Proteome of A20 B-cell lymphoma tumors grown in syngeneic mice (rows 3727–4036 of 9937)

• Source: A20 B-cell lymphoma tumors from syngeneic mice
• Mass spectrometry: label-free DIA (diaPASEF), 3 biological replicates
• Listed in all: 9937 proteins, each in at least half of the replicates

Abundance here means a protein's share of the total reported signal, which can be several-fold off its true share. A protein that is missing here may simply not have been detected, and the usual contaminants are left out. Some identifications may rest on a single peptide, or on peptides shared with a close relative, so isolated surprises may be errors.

• Ado, 2-aminoethanethiol dioxygenase | 27 ppm
• Rabac1, Prenylated Rab acceptor protein 1 | 27 ppm
• Qtrt1, Queuine tRNA-ribosyltransferase catalytic subunit 1 | 27 ppm
• Cfh, Complement factor H | 27 ppm
• Fhod1, FH1/FH2 domain-containing protein 1 | 27 ppm
• Slc4a2, Anion exchange protein 2 | 27 ppm
• Creg1, Protein CREG1 | 27 ppm
• Gripap1, GRIP1-associated protein 1 | 27 ppm
• Dnajb12, DnaJ homolog subfamily B member 12 | 27 ppm
• Ercc6l, DNA excision repair protein ERCC-6-like | 27 ppm
• Champ1, Chromosome alignment-maintaining phosphoprotein 1 | 27 ppm
• Rpp38, Ribonuclease P protein subunit p38 | 27 ppm
• Helb, DNA helicase B | 27 ppm
• Aup1, Lipid droplet-regulating VLDL assembly factor AUP1 | 27 ppm
• Top1mt, DNA topoisomerase I, mitochondrial | 27 ppm
• Igkv12-41, Immunoglobulin kappa chain variable 12-41 | 27 ppm
• Lrp1, Prolow-density lipoprotein receptor-related protein 1 | 27 ppm
• Isg15, Ubiquitin-like protein ISG15 | 27 ppm
• Pepd, Xaa-Pro dipeptidase | 27 ppm
• Slc35e1, Solute carrier family 35 member E1 | 27 ppm
• Yrdc, Threonylcarbamoyl-AMP synthase | 27 ppm
• Eif4a2, Eukaryotic initiation factor 4A-II | 27 ppm
• Ppp4r2, Serine/threonine-protein phosphatase 4 regulatory subunit 2 | 27 ppm
• Cryz, Quinone oxidoreductase | 27 ppm
• Med30, Mediator of RNA polymerase II transcription subunit 30 | 27 ppm
• Rbms1, RNA-binding motif, single-stranded-interacting protein 1 | 27 ppm
• Rsrp1, Arginine/serine-rich protein 1 | 27 ppm
• Alg3, Dol-P-Man:Man(5)GlcNAc(2)-PP-Dol alpha-1,3-mannosyltransferase | 27 ppm
• Syk, Tyrosine-protein kinase SYK | 27 ppm
• Czib, CXXC motif containing zinc binding protein | 27 ppm
• Zdhhc21, Palmitoyltransferase ZDHHC21 | 27 ppm
• Psenen, Gamma-secretase subunit PEN-2 | 27 ppm
• Spi1, Transcription factor PU.1 | 27 ppm
• Ppp1r12a, Protein phosphatase 1 regulatory subunit 12A | 27 ppm
• Men1, Menin | 27 ppm
• Sumo3, Small ubiquitin-related modifier 3 | 27 ppm
• Rgs19, Regulator of G-protein signaling 19 | 27 ppm
• Vps41, Vacuolar protein sorting-associated protein 41 homolog | 27 ppm
• Chtf18, Chromosome transmission fidelity protein 18 homolog | 27 ppm
• Uba5, Ubiquitin-like modifier-activating enzyme 5 | 27 ppm
• Lars2, Probable leucine--tRNA ligase, mitochondrial | 27 ppm
• Spg7, Mitochondrial inner membrane m-AAA protease component paraplegin | 27 ppm
• Rufy3, Protein RUFY3 | 27 ppm
• Bckdk, Branched-chain alpha-ketoacid dehydrogenase kinase | 27 ppm
• Mtif2, Translation initiation factor IF-2, mitochondrial | 27 ppm
• Sparc, SPARC | 27 ppm
• Ube2c, Ubiquitin-conjugating enzyme E2 C | 27 ppm
• Tsg101, Tumor susceptibility gene 101 protein | 27 ppm
• Frmd8, FERM domain-containing protein 8 | 27 ppm
• Gosr2, Golgi SNAP receptor complex member 2 | 27 ppm
• Gpn3, GPN-loop GTPase 3 | 27 ppm
• Wdr76, WD repeat-containing protein 76 | 27 ppm
• Aars2, Alanine--tRNA ligase, mitochondrial | 27 ppm
• Nadk, NAD kinase | 27 ppm
• Tmem18, Transmembrane protein 18 | 27 ppm
• Plac8, Placenta-specific gene 8 protein | 27 ppm
• Slc25a13, Electrogenic aspartate/glutamate antiporter SLC25A13, mitochondrial | 27 ppm
• Ltv1, Protein LTV1 homolog | 27 ppm
• Ncdn, Neurochondrin | 26 ppm
• Aox3, Aldehyde oxidase 3 | 26 ppm
• Mrps14, Small ribosomal subunit protein uS14m | 26 ppm
• Wdr45b, WD repeat domain phosphoinositide-interacting protein 3 | 26 ppm
• Erc1, ELKS/Rab6-interacting/CAST family member 1 | 26 ppm
• Mios, GATOR2 complex protein MIOS | 26 ppm
• Ei24, Etoposide-induced protein 2.4 | 26 ppm
• Mlf2, Myeloid leukemia factor 2 | 26 ppm
• Sp1, Transcription factor Sp1 | 26 ppm
• Elmo2, Engulfment and cell motility protein 2 | 26 ppm
• Lmf1, Lipase maturation factor 1 | 26 ppm
• Tapt1, Transmembrane anterior posterior transformation protein 1 | 26 ppm
• Naa20, N-alpha-acetyltransferase 20 | 26 ppm
• Aak1, AP2-associated protein kinase 1 | 26 ppm
• Entpd6, Ectonucleoside triphosphate diphosphohydrolase 6 | 26 ppm
• H2-T23, H-2 class I histocompatibility antigen, D-37 alpha chain | 26 ppm
• Ccdc93, Coiled-coil domain-containing protein 93 | 26 ppm
• Ube2s, Ubiquitin-conjugating enzyme E2 S | 26 ppm
• Tmem41b, Transmembrane protein 41B | 26 ppm
• Arhgap25, Rho GTPase-activating protein 25 | 26 ppm
• Apip, Methylthioribulose-1-phosphate dehydratase | 26 ppm
• Btrc, F-box/WD repeat-containing protein 1A | 26 ppm
• Parp14, Protein mono-ADP-ribosyltransferase PARP14 | 26 ppm
• Stk10, Serine/threonine-protein kinase 10 | 26 ppm
• Mrm3, rRNA methyltransferase 3, mitochondrial | 26 ppm
• Coil, Coilin | 26 ppm
• Pop4, Ribonuclease P protein subunit p29 | 26 ppm
• Timm17a, Mitochondrial import inner membrane translocase subunit Tim17-A | 26 ppm
• Thsd7a, Thrombospondin type-1 domain-containing protein 7A | 26 ppm
• Birc5, Baculoviral IAP repeat-containing protein 5 | 26 ppm
• Hsd17b8, (3R)-3-hydroxyacyl-CoA dehydrogenase | 26 ppm
• Bphl, Serine hydrolase BPHL | 26 ppm
• Mterf3, Transcription termination factor 3, mitochondrial | 26 ppm
• Otub2, Ubiquitin thioesterase OTUB2 | 26 ppm
• Itga6, Integrin alpha-6 | 26 ppm
• Trmu, Mitochondrial tRNA-specific 2-thiouridylase 1 | 26 ppm
• Rock1, Rho-associated protein kinase 1 | 26 ppm
• Tkfc, Triokinase/FMN cyclase | 26 ppm
• Cd93, Complement component C1q receptor | 26 ppm
• Dnajc15, DnaJ homolog subfamily C member 15 | 26 ppm
• Clcn3, H(+)/Cl(-) exchange transporter 3 | 26 ppm
• C1galt1c1, C1GALT1-specific chaperone 1 | 26 ppm
• Mcl1, Induced myeloid leukemia cell differentiation protein Mcl-1 homolog | 26 ppm
• Setx, Probable helicase senataxin | 26 ppm
• Pus10, tRNA pseudouridine synthase Pus10 | 26 ppm
• Ighg1, Ig gamma-1 chain C region secreted form | 26 ppm
• Fsaf1, 40S small subunit processome assembly factor 1 | 26 ppm
• Apoc3, Apolipoprotein C-III | 26 ppm
• Med20, Mediator of RNA polymerase II transcription subunit 20 | 26 ppm
• Fgfr1op2, FGFR1 oncogene partner 2 homolog | 26 ppm
• Taf5, Transcription initiation factor TFIID subunit 5 | 26 ppm
• Mfsd1, Lysosomal dipeptide transporter MFSD1 | 26 ppm
• Incenp, Inner centromere protein | 26 ppm
• Ap3s1, AP-3 complex subunit sigma-1 | 26 ppm
• Bcl10, B-cell lymphoma/leukemia 10 | 26 ppm
• Pnpla6, Patatin-like phospholipase domain-containing protein 6 | 26 ppm
• Marcks, Myristoylated alanine-rich C-kinase substrate | 26 ppm
• Ate1, Arginyl-tRNA--protein transferase 1 | 26 ppm
• Lpcat4, Lysophospholipid acyltransferase LPCAT4 | 26 ppm
• Smg5, Nonsense-mediated mRNA decay factor SMG5 | 26 ppm
• Kntc1, Kinetochore-associated protein 1 | 26 ppm
• Rbmx2, RNA-binding motif protein, X-linked 2 | 26 ppm
• Haus5, HAUS augmin-like complex subunit 5 | 26 ppm
• Tmem19, Transmembrane protein 19 | 26 ppm
• Hmmr, Hyaluronan mediated motility receptor | 26 ppm
• Gzma, Granzyme A | 26 ppm
• Gigyf2, GRB10-interacting GYF protein 2 | 26 ppm
• Eef1akmt1, EEF1A lysine methyltransferase 1 | 26 ppm
• S100a4, Protein S100-A4 | 26 ppm
• Gpr107, Protein GPR107 | 26 ppm
• Mrps18c, Small ribosomal subunit protein bS18m | 26 ppm
• Tbc1d1, TBC1 domain family member 1 | 26 ppm
• Dus3l, tRNA-dihydrouridine(47) synthase [NAD(P)(+)]-like | 26 ppm
• Hdac6, Protein deacetylase HDAC6 | 26 ppm
• Cit, Citron Rho-interacting kinase | 26 ppm
• Erlec1, Endoplasmic reticulum lectin 1 | 26 ppm
• Opa3, Optic atrophy 3 protein homolog | 26 ppm
• Taf7, Transcription initiation factor TFIID subunit 7 | 25 ppm
• Uvrag, UV radiation resistance-associated protein | 25 ppm
• Eipr1, EARP and GARP complex-interacting protein 1 | 25 ppm
• Wiz, Protein Wiz | 25 ppm
• Pias2, E3 SUMO-protein ligase PIAS2 | 25 ppm
• Uprt, Uracil phosphoribosyltransferase homolog | 25 ppm
• Ikbkg, NF-kappa-B essential modulator | 25 ppm
• Rabif, Guanine nucleotide exchange factor MSS4 | 25 ppm
• Gys1, Glycogen [starch] synthase, muscle | 25 ppm
• Fpgs, Folylpolyglutamate synthase, mitochondrial | 25 ppm
• Sgf29, SAGA-associated factor 29 | 25 ppm
• Atp11b, Phospholipid-transporting ATPase IF | 25 ppm
• Scaf4, SR-related and CTD-associated factor 4 | 25 ppm
• Pip5k1c, Phosphatidylinositol 4-phosphate 5-kinase type-1 gamma | 25 ppm
• Plekhf2, Pleckstrin homology domain-containing family F member 2 | 25 ppm
• Tmem245, Transmembrane protein 245 | 25 ppm
• Epx, Eosinophil peroxidase | 25 ppm
• Tmprss6, Transmembrane protease serine 6 | 25 ppm
• Galns, N-acetylgalactosamine-6-sulfatase | 25 ppm
• Lpgat1, Acyl-CoA:lysophosphatidylglycerol acyltransferase 1 | 25 ppm
• Osbpl11, Oxysterol-binding protein-related protein 11 | 25 ppm
• Psme4, Proteasome activator complex subunit 4 | 25 ppm
• Yeats4, YEATS domain-containing protein 4 | 25 ppm
• Nelfa, Negative elongation factor A | 25 ppm
• Itga5, Integrin alpha-5 | 25 ppm
• Nfatc1, Nuclear factor of activated T-cells, cytoplasmic 1 | 25 ppm
• Dennd10, DENN domain-containing protein 10 | 25 ppm
• Pex16, Peroxisomal membrane protein PEX16 | 25 ppm
• Rwdd4, RWD domain-containing protein 4 | 25 ppm
• Mdc1, Mediator of DNA damage checkpoint protein 1 | 25 ppm
• Polr3f, DNA-directed RNA polymerase III subunit RPC6 | 25 ppm
• Polr1d, DNA-directed RNA polymerases I and III subunit RPAC2 | 25 ppm
• Flot1, Flotillin-1 | 25 ppm
• Hmbs, Porphobilinogen deaminase | 25 ppm
• Mcu, Calcium uniporter protein, mitochondrial | 25 ppm
• Me3, NADP-dependent malic enzyme, mitochondrial | 25 ppm
• Nbn, Nibrin | 25 ppm
• Ncor1, Nuclear receptor corepressor 1 | 25 ppm
• Orc1, Origin recognition complex subunit 1 | 25 ppm
• Eogt, EGF domain-specific O-linked N-acetylglucosamine transferase | 25 ppm
• Mau2, MAU2 chromatid cohesion factor homolog | 25 ppm
• Actr1b, Beta-centractin | 25 ppm
• Taf5l, TAF5-like RNA polymerase II p300/CBP-associated factor-associated factor 65 kDa subunit 5L | 25 ppm
• Epb41l3, Band 4.1-like protein 3 | 25 ppm
• Ttc9c, Tetratricopeptide repeat protein 9C | 25 ppm
• Sap30, Histone deacetylase complex subunit SAP30 | 25 ppm
• Pip4p1, Type 1 phosphatidylinositol 4,5-bisphosphate 4-phosphatase | 25 ppm
• Ctnnb1, Catenin beta-1 | 25 ppm
• Eng, Endoglin | 25 ppm
• Ufsp2, Ufm1-specific protease 2 | 25 ppm
• Washc1, WASH complex subunit 1 | 25 ppm
• Bpgm, Bisphosphoglycerate mutase | 25 ppm
• Rdh14, Retinol dehydrogenase 14 | 25 ppm
• Med23, Mediator of RNA polymerase II transcription subunit 23 | 25 ppm
• Msh3, DNA mismatch repair protein Msh3 | 25 ppm
• Taf12, Transcription initiation factor TFIID subunit 12 | 25 ppm
• Vma12, Vacuolar ATPase assembly protein VMA12 | 25 ppm
• Gbp7, Guanylate-binding protein 7 | 25 ppm
• Mfn2, Mitofusin-2 | 25 ppm
• Gne, Bifunctional UDP-N-acetylglucosamine 2-epimerase/N-acetylmannosamine kinase | 25 ppm
• Gabarapl1, Gamma-aminobutyric acid receptor-associated protein-like 1 | 25 ppm
• Pmvk, Phosphomevalonate kinase | 25 ppm
• Rbsn, Rabenosyn-5 | 25 ppm
• Slc33a1, Acetyl-coenzyme A transporter 1 | 25 ppm
• Tmco6, Transmembrane and coiled-coil domain-containing protein 6 | 25 ppm
• Mbd1, Methyl-CpG-binding domain protein 1 | 25 ppm
• Nudt9, ADP-ribose pyrophosphatase, mitochondrial | 25 ppm
• Dpp9, Dipeptidyl peptidase 9 | 25 ppm
• Git1, ARF GTPase-activating protein GIT1 | 25 ppm
• Tmem63a, Mechanosensitive cation channel TMEM63A | 25 ppm
• Kdm3b, Lysine-specific demethylase 3B | 25 ppm
• Xrn1, 5'-3' exoribonuclease 1 | 25 ppm
• Tstd3, Thiosulfate sulfurtransferase/rhodanese-like domain-containing protein 3 | 24 ppm
• Ctnnd1, Catenin delta-1 | 24 ppm
• Ptdss1, Phosphatidylserine synthase 1 | 24 ppm
• Fam91a1, Protein FAM91A1 | 24 ppm
• Ehmt2, Histone-lysine N-methyltransferase EHMT2 | 24 ppm
• Sccpdh, Saccharopine dehydrogenase-like oxidoreductase | 24 ppm
• Tbcc, Tubulin-specific chaperone C | 24 ppm
• Qdpr, Dihydropteridine reductase | 24 ppm
• Upf2, Regulator of nonsense transcripts 2 | 24 ppm
• Vps28, Vacuolar protein sorting-associated protein 28 homolog | 24 ppm
• Hk3, Hexokinase-3 | 24 ppm
• Naa30, N-alpha-acetyltransferase 30 | 24 ppm
• Shc1, SHC-transforming protein 1 | 24 ppm
• Cog7, Conserved oligomeric Golgi complex subunit 7 | 24 ppm
• Snap29, Synaptosomal-associated protein 29 | 24 ppm
• Slc7a6os, Probable RNA polymerase II nuclear localization protein SLC7A6OS | 24 ppm
• Fam76b, Protein FAM76B | 24 ppm
• Pml, Protein PML | 24 ppm
• Tmem168, Transmembrane protein 168 | 24 ppm
• Ptpn9, Tyrosine-protein phosphatase non-receptor type 9 | 24 ppm
• Cks2, Cyclin-dependent kinases regulatory subunit 2 | 24 ppm
• C2cd5, C2 domain-containing protein 5 | 24 ppm
• Ckb, Creatine kinase B-type | 24 ppm
• Ccs, Copper chaperone for superoxide dismutase | 24 ppm
• Srd5a3, Polyprenal reductase | 24 ppm
• Dpysl3, Dihydropyrimidinase-related protein 3 | 24 ppm
• Csnk1g3, Casein kinase I isoform gamma-3 | 24 ppm
• Atrx, Transcriptional regulator ATRX | 24 ppm
• Gnao1, Guanine nucleotide-binding protein G(o) subunit alpha | 24 ppm
• Pip4k2a, Phosphatidylinositol 5-phosphate 4-kinase type-2 alpha | 24 ppm
• Rabl3, Rab-like protein 3 | 24 ppm
• Taf6l, TAF6-like RNA polymerase II p300/CBP-associated factor-associated factor 65 kDa subunit 6L | 24 ppm
• Ndufa1, NADH dehydrogenase [ubiquinone] 1 alpha subcomplex subunit 1 | 24 ppm
• Dpcd, Protein DPCD | 24 ppm
• Sfr1, Swi5-dependent recombination DNA repair protein 1 homolog | 24 ppm
• mt-Nd2, NADH-ubiquinone oxidoreductase chain 2 | 24 ppm
• Trim33, E3 ubiquitin-protein ligase TRIM33 | 24 ppm
• Vps53, Vacuolar protein sorting-associated protein 53 homolog | 24 ppm
• Usp15, Ubiquitin carboxyl-terminal hydrolase 15 | 24 ppm
• Plin2, Perilipin-2 | 24 ppm
• Tram2, Translocating chain-associated membrane protein 2 | 24 ppm
• Lims1, LIM and senescent cell antigen-like-containing domain protein 1 | 24 ppm
• Commd5, COMM domain-containing protein 5 | 24 ppm
• Vps4a, Vacuolar protein sorting-associated protein 4A | 24 ppm
• Rngtt, mRNA-capping enzyme | 24 ppm
• Vps35l, VPS35 endosomal protein-sorting factor-like | 24 ppm
• Itgb3, Integrin beta-3 | 24 ppm
• Lsm14a, Protein LSM14 homolog A | 24 ppm
• Znf592, Zinc finger protein 592 | 24 ppm
• Hkdc1, Hexokinase HKDC1 | 24 ppm
• Otud4, OTU domain-containing protein 4 | 24 ppm
• Nxn, Nucleoredoxin | 24 ppm
• Brd7, Bromodomain-containing protein 7 | 24 ppm
• Sh3glb2, Endophilin-B2 | 24 ppm
• Elp6, Elongator complex protein 6 | 24 ppm
• Tspan31, Tetraspanin-31 | 24 ppm
• Papss2, Bifunctional 3'-phosphoadenosine 5'-phosphosulfate synthase 2 | 24 ppm
• Kif3b, Kinesin-like protein KIF3B | 24 ppm
• Irgq, Immunity-related GTPase family Q protein | 24 ppm
• Focad, Focadhesin | 24 ppm
• Ankrd13a, Ankyrin repeat domain-containing protein 13A | 24 ppm
• Ube2q1, Ubiquitin-conjugating enzyme E2 Q1 | 24 ppm
• Commd4, COMM domain-containing protein 4 | 24 ppm
• Armc8, Armadillo repeat-containing protein 8 | 24 ppm
• Rgs13, Regulator of G-protein signaling 13 | 24 ppm
• Slc27a4, Long-chain fatty acid transport protein 4 | 24 ppm
• Tspan13, Tetraspanin-13 | 24 ppm
• Ube3c, Ubiquitin-protein ligase E3C | 24 ppm
• Mrpl33, Large ribosomal subunit protein bL33m | 24 ppm
• Alg9, Alpha-1,2-mannosyltransferase ALG9 | 23 ppm
• Rabep1, Rab GTPase-binding effector protein 1 | 23 ppm
• Esco2, N-acetyltransferase ESCO2 | 23 ppm
• Pip4p2, Type 2 phosphatidylinositol 4,5-bisphosphate 4-phosphatase | 23 ppm
• Nmnat1, Nicotinamide/nicotinic acid mononucleotide adenylyltransferase 1 | 23 ppm
• Smad4, Mothers against decapentaplegic homolog 4 | 23 ppm
• Dnttip2, Deoxynucleotidyltransferase terminal-interacting protein 2 | 23 ppm
• Hpse, Heparanase | 23 ppm
• Hspa4l, Heat shock 70 kDa protein 4L | 23 ppm
• Ngly1, Peptide-N(4)-(N-acetyl-beta-glucosaminyl)asparagine amidase | 23 ppm
• Itprid2, Protein ITPRID2 | 23 ppm
• Ripk1, Receptor-interacting serine/threonine-protein kinase 1 | 23 ppm
• Znf593, Zinc finger protein 593 | 23 ppm
• Brd8, Bromodomain-containing protein 8 | 23 ppm
• Rtn4ip1, NAD(P)H oxidoreductase RTN4IP1, mitochondrial | 23 ppm
• Kdm5a, Lysine-specific demethylase 5A | 23 ppm
• Kras, GTPase KRas | 23 ppm
• Hebp1, Heme-binding protein 1 | 23 ppm
• Med16, Mediator of RNA polymerase II transcription subunit 16 | 23 ppm
• Cd63, CD63 antigen | 23 ppm
• Zfpl1, Zinc finger protein-like 1 | 23 ppm
• Stk38l, Serine/threonine-protein kinase 38-like | 23 ppm
• Vps13a, Intermembrane lipid transfer protein VPS13A | 23 ppm
• Xpo6, Exportin-6 | 23 ppm
• Arhgap23, Rho GTPase-activating protein 23 | 23 ppm
• Rab29, Ras-related protein Rab-7L1 | 23 ppm
• Tle1, Transducin-like enhancer protein 1 | 23 ppm
• Arid2, AT-rich interactive domain-containing protein 2 | 23 ppm
• Dnajc24, DnaJ homolog subfamily C member 24 | 23 ppm
• Kdm4a, Lysine-specific demethylase 4A | 23 ppm
• Dock10, Dedicator of cytokinesis protein 10 | 23 ppm
• Kdm1b, Lysine-specific histone demethylase 1B | 23 ppm
• Utp23, rRNA-processing protein UTP23 homolog | 23 ppm
• Mtr, Methionine synthase | 23 ppm